## YES1, Tyrosine-protein kinase, Equus caballus [A0A9L0R9A5]

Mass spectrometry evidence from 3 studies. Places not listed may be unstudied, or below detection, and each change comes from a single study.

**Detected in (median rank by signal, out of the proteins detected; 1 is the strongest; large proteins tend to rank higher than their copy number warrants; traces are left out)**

• articular cartilage; #900 of 3000 (1 study)
• common digital extensor tendon; #1500 of 3800 (1 study)
• deep digital flexor tendon; #1700 of 3900 (1 study)
• superficial digital flexor tendon; #1800 of 4600 (1 study)
• right ventricle; #2600 of 4600 (1 study)
• left atrium; #2700 of 4500 (1 study)
• left ventricle; #2700 of 4500 (1 study)
• right atrium; #2900 of 4800 (1 study)